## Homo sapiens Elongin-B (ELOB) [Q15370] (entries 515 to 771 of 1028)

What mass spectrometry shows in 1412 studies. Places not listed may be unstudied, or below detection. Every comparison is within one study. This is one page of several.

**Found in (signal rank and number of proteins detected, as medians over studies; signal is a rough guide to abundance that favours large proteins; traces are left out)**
- SNU-C5 cells (Homo sapiens with Escherichia coli) | #1800 of 9100 (1 study)
- glioblastoma primary cells | #1100 of 3200 (1 study)
- blood platelets | #970 of 2600 (4 studies, 610 to 1700)
- heart left ventricle | #1400 of 5500 (3 studies, 550 to 1700)
- iPSC-derived microglia | #1300 of 4800 (4 studies, 260 to 2500)
- Kasumi-1 cells | #1300 of 4500 (3 studies, 660 to 1500)
- AMO-1 cells | #1200 of 3900 (2 studies, 580 to 1800)
- prostate tumor xenograft | #740 of 1500 (1 study)
- craniopharyngioma | #1400 of 5300 (1 study)
- meningioma | #780 of 1600 (2 studies, 600 to 950)
- stem cell-derived cerebral organoids | #1400 of 5600 (1 study)
- LGG275 astrocytoma cells | #1400 of 5300 (1 study)
- cerebellum | #1200 of 3700 (4 studies, 990 to 1800)
- SNU-C5 cells | #1700 of 8000 (1 study)
- NCI-H292 cells | #1500 of 6000 (1 study)
- perirhinal cortex | #1400 of 4900 (1 study)
- oral squamous cell carcinoma tissue | #810 of 1700 (1 study)
- HUVEC-CS cells | #1500 of 5900 (1 study)
- nasal epithelium ALI culture (Homo sapiens with Severe acute respiratory syndrome coronavirus 2) | #1300 of 4300 (1 study)
- brainstem | #1300 of 4000 (1 study)
- trophectoderm-like cells | #1800 of 8600 (1 study)
- NALM-6 cells | #1800 of 8100 (1 study)
- OSU-CLL cells | #580 of 840 (1 study)
- skin mast cells | #1100 of 2900 (1 study)
- peripheral blood AML blasts | #1500 of 5500 (1 study)
- monocytes | #1100 of 3000 (3 studies, 840 to 1900)
- gastric tumor tissue immune cells | #810 of 1600 (1 study)
- luminal progenitor cells | #1500 of 5800 (1 study)
- monocytes (Homo sapiens with Zika virus) | #1100 of 2800 (1 study)
- 786-O cells | #940 of 2200 (1 study)
- cancer cell lines | #1700 of 6900 (2 studies, 1400 to 2000)
- HepaRG cells | #960 of 2200 (3 studies, 890 to 1000)
- HSC-6 cells | #1200 of 3200 (1 study)
- CD34+ bone marrow cells | #1300 of 4100 (1 study)
- fibroblasts | #1500 of 5700 (6 studies, 530 to 2100)
- entorhinal cortex | #1400 of 4800 (1 study)
- CD34+ hematopoietic stem/progenitor cells | #1700 of 7000 (1 study)
- adipocytes | #1300 of 3700 (2 studies, 1000 to 1500)
- liver | #1400 of 4800 (17 studies, middle half 1400 to 1600)
- myocardium | #1100 of 2800 (1 study)
- BT-20 cells | #1600 of 6000 (2 studies, 1200 to 2000)
- SW480 and SW620 cells | #1200 of 3700 (1 study)
- colon organoids | #1200 of 3300 (3 studies, 560 to 2200)
- iPSC-derived skeletal muscle cells | #710 of 1200 (1 study)
- CuFi-5 cells | #1300 of 3700 (1 study)
- temporal lobe | #1300 of 3800 (1 study)
- dermal microvascular endothelial cells | #1700 of 6700 (2 studies, 810 to 2600)
- monocyte-derived dendritic cells | #960 of 2100 (1 study)
- colon | #1400 of 4300 (7 studies, 1000 to 2700)
- ovarian clear cell carcinoma cells | #1600 of 6100 (1 study)
- pancreatic stellate cells | #1100 of 2600 (2 studies, 330 to 1800)
- ocular surface | #840 of 1600 (1 study)
- low-density neutrophils | #1200 of 3200 (1 study)
- macrophages | #1300 of 3600 (2 studies, 1100 to 1500)
- pancreatic cancer cells | #1700 of 6300 (3 studies, 1100 to 1900)
- differentiated SH-SY5Y cells | #770 of 1300 (1 study)
- medulla oblongata | #1100 of 2900 (1 study)
- MUTZ-3 cells | #1400 of 4200 (1 study)
- colorectal adenoma | #1500 of 5200 (2 studies, 1200 to 1900)
- NCI-H838 cells | #1200 of 3100 (1 study)
- UM-UC-3 cells | #1400 of 4100 (2 studies, 1300 to 1500)
- temporal cortex | #1500 of 4800 (2 studies, 1300 to 1600)
- iPSC-derived neuronal cells | #1900 of 7600 (1 study)
- HCC38 cells | #660 of 960 (1 study)
- H4 cells | #1500 of 5100 (1 study)
- carotid atherosclerotic plaque | #1200 of 3000 (2 studies, 960 to 1400)
- CHLA-266 cells | #1100 of 2700 (1 study)
- KM12SM cells | #1800 of 6700 (1 study)
- prefrontal cortex | #880 of 1600 (3 studies, 270 to 1100)
- N/TERT-1 keratinocytes | #1800 of 6900 (1 study)
- K029A cells | #1800 of 6600 (1 study)
- nasal mucosa | #1400 of 4000 (1 study)
- soleus muscle | #1500 of 4700 (2 studies, 1000 to 2000)
- cardiac fibroblasts | #1400 of 3900 (1 study)
- breast | #1700 of 5900 (3 studies, 1500 to 2100)
- Tig120 fibroblasts | #1300 of 3500 (1 study)
- HGEK-16 gingival keratinocytes | #1200 of 3100 (1 study)
- breast tumor | #1400 of 4100 (5 studies, 720 to 2100)
- iPSC-derived neural cells | #2000 of 8300 (1 study)
- cerebellar cortex | #850 of 1500 (1 study)
- myoblasts | #1100 of 2700 (2 studies, 1000 to 1200)
- pancreatic β-like cell spheroids | #1100 of 2400 (1 study)
- colon mucosa | #1400 of 3700 (4 studies, 1100 to 1400)
- granulosa cells | #1400 of 4000 (4 studies, 700 to 2200)
- LNCaP-abl cells | #960 of 1900 (1 study)
- Ishikawa cells | #1600 of 5400 (2 studies, 960 to 2300)
- MDA-MB-468 cells | #1700 of 5600 (5 studies, 880 to 2700)
- pancreatic stroma | #1000 of 2000 (1 study)
- RH36 cells | #1500 of 4300 (1 study)
- OV231 cells | #1900 of 7200 (1 study)
- iPS cells | #1300 of 3400 (5 studies, 790 to 1300)
- urinary bladder | #1500 of 4600 (1 study)
- iPSC-derived cardioids | #1500 of 4600 (1 study)
- anus | #1100 of 2600 (1 study)
- frontal cortex | #1400 of 3700 (5 studies, 690 to 2200)
- urothelial tumor cells | #1400 of 3700 (1 study)
- appendix | #1000 of 2000 (1 study)
- embryoid bodies | #1900 of 7200 (1 study)
- paraganglioma | #1300 of 3500 (1 study)
- tonsil | #1400 of 3600 (2 studies, 1000 to 1700)
- meninges | #1100 of 2400 (1 study)
- pluripotent stem cell-derived neurons | #1500 of 4100 (1 study)
- bone marrow reticulocytes | #960 of 1700 (1 study)
- dorsolateral prefrontal cortex | #1200 of 2800 (1 study)
- fibroblastic foci | #1000 of 2000 (2 studies, 780 to 1300)
- motor cortex | #1300 of 3000 (1 study)
- stem cell-derived cardiomyocyte aggregates | #1500 of 4000 (1 study)
- left atrial appendage | #1100 of 2200 (1 study)
- epidermis | #1100 of 2300 (3 studies, 740 to 1300)
- CA1 region of hippocampus | #1700 of 5300 (1 study)
- NLF cells | #1400 of 3600 (1 study)
- placental villi (Homo sapiens with Zika virus) | #1300 of 3200 (1 study)
- CHME3 cells | #1400 of 3800 (1 study)
- fibroblasts (Homo sapiens with Murine respirovirus) | #2000 of 7300 (1 study)
- amniotic fluid cells | #1200 of 2700 (1 study)
- stratum corneum | #1400 of 3500 (1 study)
- pelvis | #1700 of 5400 (1 study)
- gastric tumor tissue | #910 of 1500 (1 study)
- 1BR3-hTERT cells | #2000 of 7400 (1 study)
- gastric tumor stroma | #930 of 1500 (1 study)
- dermal interstitial fluid | #850 of 1300 (1 study)
- visceral adipose tissue | #1000 of 1900 (2 studies, 840 to 1200)
- blood neutrophils | #1500 of 4000 (7 studies, 480 to 2000)
- brain organoids (Homo sapiens with Oropouche virus) | #1700 of 5200 (1 study)
- bronchoalveolar lavage fluid | #1000 of 1900 (2 studies, 960 to 1100)
- skin | #1400 of 3600 (8 studies, middle half 1100 to 1700)
- skeletal muscle fibers | #1100 of 2300 (6 studies, 620 to 1600)
- cytotrophoblast progenitor cells | #1300 of 2900 (1 study)
- Huh1 cells | #1800 of 5900 (2 studies, 1200 to 2500)
- CD8+ T cells | #1200 of 2600 (3 studies, 620 to 1800)
- MCF7-TR cells | #860 of 1300 (1 study)
- peripheral blood leukemia cells | #1800 of 5600 (3 studies, 1500 to 2000)
- pancreas | #1600 of 4500 (5 studies, 810 to 2700)
- thyroid | #1100 of 2000 (2 studies, 950 to 1200)
- mature scar | #910 of 1400 (1 study)
- premotor cortex | #1500 of 3700 (1 study)
- MKL-1 cells (Homo sapiens with Merkel cell polyomavirus) | #1500 of 3900 (1 study)
- HEK293T cells (Homo sapiens with Severe acute respiratory syndrome coronavirus 2) | #1800 of 5200 (1 study)
- tear fluid | #1400 of 3100 (4 studies, 400 to 1500)
- HFFF2 cells | #2000 of 6700 (1 study)
- prostate cancer organoids | #2100 of 7100 (1 study)
- SK-HEP-1 cells | #1500 of 3600 (1 study)
- lung alveoli | #1000 of 1700 (1 study)
- CD4+ T cells | #1800 of 5200 (4 studies, 1300 to 3000)
- HFFF2 cells (Homo sapiens with Human betaherpesvirus 5) | #2000 of 6800 (1 study)
- CD3+ T cells | #1400 of 3100 (1 study)
- skull | #1800 of 5100 (1 study)
- iris | #1300 of 2800 (1 study)
- AML cells | #1900 of 5800 (4 studies, 700 to 2500)
- SEM cells | #2300 of 8100 (1 study)
- exocrine pancreas | #1900 of 5800 (2 studies, 1800 to 2000)
- KM12 cells | #1900 of 5500 (2 studies, 780 to 3000)
- olfactory mucosa | #1500 of 3300 (1 study)
- seminal vesicle | #1100 of 1800 (1 study)
- proximal tubular epithelial cells | #2000 of 6400 (1 study)
- SCaBER cells | #1900 of 5400 (1 study)
- CD8+ T cell clones | #1400 of 2800 (1 study)
- brown adipocytes | #1400 of 3100 (1 study)
- pancreatic tumor stroma | #1100 of 1900 (1 study)
- Huh7 cells (Homo sapiens with Dengue virus) | #1100 of 1800 (1 study)
- nasal secretions | #960 of 1400 (1 study)
- HepAD38 cells | #1700 of 4400 (1 study)
- sputum | #1300 of 2600 (1 study)
- LM3 cells | #1900 of 5300 (1 study)
- pancreatic duct-like organoids | #1700 of 4200 (1 study)
- trophoblast stem cells | #1900 of 5200 (2 studies, 1000 to 2700)
- colon submucosa/wall | #1400 of 3000 (1 study)
- chronic lymphocytic leukemia cells | #1600 of 3800 (3 studies, 1400 to 1900)
- honeycomb cyst airway | #1500 of 3500 (1 study)
- BPH1 cells | #1000 of 1600 (1 study)
- anterior lens capsule | #1900 of 5500 (1 study)
- SK-MEL-239 cells | #1800 of 4700 (1 study)
- hepatocytes | #1600 of 3500 (7 studies, 960 to 2500)
- kidney cortex | #1800 of 4600 (2 studies, 1300 to 2300)
- RERF-LC-KJ cells | #1500 of 3300 (1 study)
- placenta barrier model | #2200 of 7000 (1 study)
- uterine fluid | #1300 of 2400 (1 study)
- UMRC-2 cells | #1300 of 2400 (1 study)
- trigeminal ganglion | #1300 of 2300 (1 study)
- skeletal muscle myotubes | #1600 of 3400 (2 studies, 1400 to 1800)
- NCI-H1568 cells | #2300 of 7200 (1 study)
- Burkitt lymphoma tumor | #1900 of 4900 (1 study)
- kidney | #1500 of 3200 (7 studies, 800 to 4100)
- DKFZ-BT40 cells | #2100 of 5600 (1 study)
- hepatocyte spheroids | #1600 of 3200 (3 studies, 1300 to 1900)
- bone marrow stromal stem cells | #1700 of 3700 (1 study)
- left ventricle myocardium | #1400 of 2700 (2 studies, 1000 to 1900)
- BxPC-3 cells | #1500 of 2900 (2 studies, 620 to 2400)
- vertebra bone marrow | #2100 of 5400 (1 study)
- colon goblet cells | #2300 of 6800 (1 study)
- NBL-S cells | #1700 of 3900 (1 study)
- diffuse intrinsic pontine glioma cells | #1400 of 2600 (1 study)
- HFFF-TERT fibroblasts (Homo sapiens with Human betaherpesvirus 5) | #2300 of 7000 (2 studies, 2200 to 2500)
- Huh7 cells (Homo sapiens with Zika virus) | #1200 of 1800 (1 study)
- parietal cortex | #1700 of 3700 (1 study)
- tumor | #2200 of 6200 (1 study)
- infrarenal aorta | #1400 of 2300 (1 study)
- glioblastoma stem cells | #1700 of 3400 (1 study)
- primary hepatocytes | #2000 of 4900 (3 studies, 1100 to 2000)
- conventional CD4+ T cells | #1600 of 3000 (1 study)
- KM12C cells | #2400 of 6800 (1 study)
- pancreatic cancer cell lines | #1700 of 3500 (1 study)
- Hs 578T cells | #2200 of 5600 (2 studies, 2000 to 2300)
- MRC-5 cells (Homo sapiens with Simian adenovirus Y25 with Severe acute respiratory syndrome coronavirus 2) | #2200 of 5900 (1 study)
- DKFZ-BT66 cells | #2200 of 5700 (1 study)
- placental villi | #1700 of 3200 (1 study)
- H226 cells | #1600 of 3100 (1 study)
- TIG-3 cells | #2400 of 6700 (1 study)
- RMG-1 cells | #1500 of 2500 (1 study)
- regulatory T cells | #1600 of 3100 (1 study)
- HFE145 cells | #1400 of 2400 (1 study)
- imBMEP-A cells | #1700 of 3500 (1 study)
- Huh7 cells (Homo sapiens with Poliovirus) | #1200 of 1800 (1 study)
- adipose tissue mast cells | #1600 of 3000 (1 study)
- internal thoracic artery endothelial cells | #1600 of 3000 (1 study)
- C3A cells | #1700 of 3400 (1 study)
- midbrain organoids | #2000 of 4400 (2 studies, 1000 to 2900)
- induced hepatocytes | #2300 of 5900 (1 study)
- urothelial tumoroids | #1800 of 3800 (1 study)
- thrombus | #1400 of 2300 (1 study)
- iPSC-derived endothelial cells | #2500 of 6700 (1 study)
- thyroid gland | #1900 of 4000 (3 studies, 970 to 2200)
- lymphoblastoid cells | #1800 of 3600 (2 studies, 1300 to 2300)
- urine | #1400 of 2300 (1 study)
- MEL202 R625G-DEG cells | #2700 of 7900 (1 study)
- cortical neurons | #1400 of 2200 (1 study)
- endothelial cells | #2000 of 4300 (1 study)
- HCCLM3 cells | #2300 of 5800 (1 study)
- T2 cells | #2100 of 4700 (1 study)
- UPMM3 cells | #1700 of 3200 (1 study)
- bladder cancer cell lines | #2100 of 4900 (1 study)
- Hep3B2.1-7 cells | #2500 of 6600 (1 study)
- choroid plexus organoids | #2500 of 6300 (1 study)
- AML blasts | #2400 of 5800 (2 studies, 1300 to 3400)
- TEX cells | #2600 of 6800 (1 study)
- A549 cells (Homo sapiens with Simian adenovirus Y25 with Severe acute respiratory syndrome coronavirus 2) | #2500 of 6400 (1 study)
- epithelial cells | #1700 of 2900 (1 study)
- BT12 cells | #1500 of 2400 (1 study)
- exocrine pancreas parenchyma | #1600 of 2500 (1 study)
- lymph node | #1400 of 2000 (1 study)
- esophageal epithelium | #1600 of 2500 (1 study)
- glioblastoma tumor | #1800 of 3100 (1 study)
- blood | #1800 of 3400 (1 study)
- fibroblasts (Homo sapiens with Human betaherpesvirus 5) | #2600 of 6900 (1 study)
- SU-DIPGXIII cells | #1600 of 2600 (1 study)
- oral squamous cell carcinoma | #2200 of 4600 (1 study)
- ReN-derived astrocytes | #1600 of 2300 (1 study)
- cultured breast cell line | #2700 of 6900 (1 study)
- ileum | #1900 of 3500 (1 study)
- A673 cells | #2500 of 5900 (2 studies, 2000 to 3000)
- lung tumor | #2300 of 4700 (5 studies, 950 to 2600)
- MDA-MB-231-LM2 cells | #2500 of 5600 (1 study)
- skin tumor | #2700 of 6500 (1 study)
- B cells | #2400 of 4900 (2 studies, 1200 to 3500)
- Flp-In T-REx 293 cells | #3100 of 8300 (1 study)
- bone marrow stromal cells | #1800 of 2800 (2 studies, 1000 to 2600)
- pelvis bone marrow | #2500 of 5500 (1 study)